## odr-8 Ufm1-specific protease in Caenorhabditis elegans

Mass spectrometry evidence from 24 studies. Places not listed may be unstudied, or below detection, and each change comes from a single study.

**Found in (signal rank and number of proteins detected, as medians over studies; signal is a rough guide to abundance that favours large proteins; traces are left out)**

* gravid adult | no. 1100 of 3400 (1 study)
* embryo | no. 970 of 1900 (1 study)
* larva | no. 1400 of 3300 (1 study)
* young adult | no. 1800 of 5200 (2 studies, 1500 to 2000)
* whole animal | no. 1900 of 5000 (3 studies, 1300 to 2000)
* L4 larva | no. 2100 of 6000 (1 study)
* whole body | no. 2000 of 5100 (7 studies, 530 to 3200)
* dauer larva | no. 1600 of 3100 (1 study)
* whole organism | no. 1900 of 4100 (6 studies, 1200 to 2300)
* intestine | no. 1400 of 2100 (1 study)

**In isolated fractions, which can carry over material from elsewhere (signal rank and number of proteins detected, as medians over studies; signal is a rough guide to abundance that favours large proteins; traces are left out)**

* L4 larva, mitochondria | no. 860 of 5900 (1 study)
* whole animal, polysomes | no. 840 of 2900 (1 study)

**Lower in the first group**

* soluble fraction of lysate from non-synchronized hsp-17 deletion Caenorhabditis elegans heated at 37 °C | added Sip1 vs no added chaperone | 2.1× (n=4)

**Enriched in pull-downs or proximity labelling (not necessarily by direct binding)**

* antiserum co-immunoprecipitations from lysate of mixed-stage Caenorhabditis elegans worms | Sip1 pull-down vs pre-immune serum control, at 37 °C | 3.7× (n=3)
* antiserum co-immunoprecipitations from lysate of mixed-stage Caenorhabditis elegans worms | Hsp16.2 pull-down vs pre-immune serum control, at 37 °C | 3.8× (n=3)

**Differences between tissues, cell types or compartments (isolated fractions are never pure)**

* Caenorhabditis elegans | gonad vs intestine, tissue pooled from five worms | 2× lower (n=4)